Title: OAZ1 – Ornithine decarboxylase antizyme 1, Homo sapiens

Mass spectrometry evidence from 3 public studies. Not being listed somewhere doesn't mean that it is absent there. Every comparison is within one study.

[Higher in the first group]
human A431 epidermoid carcinoma cells; gefitinib (48 h) vs untreated, both with control siRNA: 1.4x (n=3)
human HEK293T cells; MG132 vs DMSO in cysteine-free medium: quantified only in MG132 cys-free (n=4)
human IMR90 lung fibroblasts; 8 uM Bortezomib (4 h) vs untreated, proliferative cells: quantified only in Prolif. + Bortezomib (n=4)
human IMR90 lung fibroblasts; 8 uM Bortezomib (4 h) vs untreated, senescent cells: quantified only in Senescent + Bortezomib (n=4)